# SD09427p (U4-U6-60K) in Drosophila melanogaster

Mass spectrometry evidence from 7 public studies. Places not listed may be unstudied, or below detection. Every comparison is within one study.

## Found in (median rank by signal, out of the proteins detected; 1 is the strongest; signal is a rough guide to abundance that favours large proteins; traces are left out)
* S2R+ cells: no. 1300 of 4200 (1 study)
* head: no. 3500 of 5800 (2 studies, 3400 to 3600)
* prepupa: no. 3900 of 6900 (1 study)

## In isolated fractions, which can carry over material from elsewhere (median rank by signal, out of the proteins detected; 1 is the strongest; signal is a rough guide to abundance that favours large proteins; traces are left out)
* embryo, nucleus: no. 500 of 3600 (1 study)
* Kc167 cells, nucleus: no. 910 of 3600 (1 study)

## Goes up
* P. entomophila infection (6 h) vs uninfected [dissected guts of adult male Drosophila melanogaster]: 1.8x (n=5)
* P. entomophila infection (16 h) vs uninfected [dissected guts of adult male Drosophila melanogaster]: 2x (n=5)